Neural cell adhesion molecule 2 (Ncam2), Rattus norvegicus [F1M8G9]

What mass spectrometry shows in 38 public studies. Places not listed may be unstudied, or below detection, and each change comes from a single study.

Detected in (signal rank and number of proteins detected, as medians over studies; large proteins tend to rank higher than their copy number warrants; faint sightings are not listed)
- medial prefrontal cortex  rank 190 of 4500 (1 study)
- medial amygdala  rank 290 of 4500 (1 study)
- frontal cortex  rank 450 of 5800 (2 studies, 280 to 630)
- cerebrospinal fluid  rank 140 of 480 (1 study)
- spinal cord  rank 590 of 6700 (2 studies, 570 to 620)
- nucleus accumbens  rank 560 of 5900 (2 studies, 310 to 820)
- cultured neuronal cells  rank 720 of 6300 (1 study)
- neocortex  rank 550 of 3300 (1 study)
- cortical neurons  rank 660 of 3300 (2 studies, 640 to 690)
- hippocampus  rank 760 of 4200 (10 studies, middle half 560 to 950)
- cerebral cortex  rank 820 of 3900 (1 study)
- brain  rank 930 of 3300 (5 studies, 350 to 1300)
- oligodendrocyte precursor cells  rank 1200 of 3400 (1 study)
- trigeminal ganglion  rank 1500 of 4800 (1 study)
- spinal dorsal horn  rank 1000 of 1700 (1 study)
- INS-1E cells  rank 2900 of 10000 (1 study)
- cerebellar white matter  rank 2100 of 4900 (1 study)
- neurointermediate lobe of pituitary  rank 2700 of 7400 (2 studies)
- cerebellum molecular layer  rank 2400 of 5100 (1 study)

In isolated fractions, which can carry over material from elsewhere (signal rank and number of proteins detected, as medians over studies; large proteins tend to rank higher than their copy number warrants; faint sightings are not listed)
- frontal cortex, synaptosomes  rank 160 of 6700 (1 study)
- cortical neurons, cell surface  rank 120 of 830 (1 study)
- hippocampus, synaptoneurosomes  rank 320 of 3800 (1 study)
- striatum, membranes  rank 560 of 2400 (1 study)
- hippocampus, synaptosomes  rank 550 of 2100 (1 study)
- brain, synaptic vesicles  rank 720 of 3200 (1 study)
- INS-1E cells, nucleus  rank 1300 of 9300 (1 study)
- cultured neuronal cells, culture medium  rank 740 of 2900 (1 study)

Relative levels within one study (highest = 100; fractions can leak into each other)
- fractions of INS-1E cells: nucleus 100, whole 26, membranes 23

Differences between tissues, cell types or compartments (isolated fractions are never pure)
- brain vs liver, in Rattus norvegicus: quantified only in brain (n=3)
- nucleus vs total lysate, in Rattus norvegicus INS-1E cells: 3.7-fold higher (n=3)